# Kctd18 – Potassium channel tetramerisation domain containing 18, Mus musculus

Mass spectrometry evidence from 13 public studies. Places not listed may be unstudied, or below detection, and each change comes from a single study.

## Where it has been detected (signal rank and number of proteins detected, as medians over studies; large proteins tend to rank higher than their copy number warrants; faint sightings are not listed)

  spermatogonia — no. 1500 of 4600 (1 study)
  microglia — no. 3000 of 7000 (1 study)
  B cells — no. 5200 of 7500 (1 study)
  hepatoma cells — no. 5600 of 8600 (1 study)
  kidney glomerulus — no. 5800 of 8800 (1 study)
  testis — no. 6000 of 8900 (2 studies, 5000 to 7000)

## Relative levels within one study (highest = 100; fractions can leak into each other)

  microglia 100, BV-2 cells 2

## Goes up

  32 °C vs 37 °C, both in 350 mOsm/l medium [quiescent primary lung fibroblasts from mice, grown to confluence in culture]: 1.7x (n=2)

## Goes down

  activated vs naive [primary B cells from mouse lymph nodes]: 1.9x (n=3)
  LPS and IL-4 (24 h) vs naive [CD19+ B cells sorted from lymph nodes of adult C57BL/6 mice]: 2.3x (n=3)
  anti-CD40 (40 h) vs naive [B cells purified from lymph nodes of adult C57BL/6 mice]: quantified only in naive (n=3)
  anti-CD40 + IL-4 (40 h) vs naive [B cells purified from lymph nodes of adult C57BL/6 mice]: quantified only in naive (n=3)
  anti-IgM (40 h) vs naive [B cells purified from lymph nodes of adult C57BL/6 mice]: 4.3x (n=3)
  anti-IgM + anti-CD40 (40 h) vs naive [B cells purified from lymph nodes of adult C57BL/6 mice]: quantified only in naive (n=3); this study has 2 more such comparisons
  CD3/CD28 activation for 48 h vs non-stimulated, empty vector [primary CD4+ T cells from mice transduced with an empty vector]: 1.6x (n=4)
  CD3/CD28 stimulation for 48 h vs not stimulated, Foxk1 knockout [CD8+ T cells from wild-type mice]: 1.6x (n=4)
  450 mOsm/l medium vs 350 mOsm/l control, both at 37 °C [quiescent primary lung fibroblasts from mice, grown to confluence in culture]: 1.7x (n=2)
  HDAC1 knockout vs wild type, under classical Th2 polarisation [in vitro polarised CD4+ T cells from spleen and lymph nodes of mice]: 1.5x (n=4)

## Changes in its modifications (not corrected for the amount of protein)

  S349 phosphorylation (E0CZ26): JAK2 V617F vs wild-type JAK2, both untreated [mouse Ba/F3 pro-B cells expressing JAK2]: 2.2x higher (n=4)
  S349 phosphorylation (E0CZ26): 32 °C vs 37 °C, both in 350 mOsm/l medium [quiescent primary lung fibroblasts from mice, grown to confluence in culture]: 2.2x higher (n=2)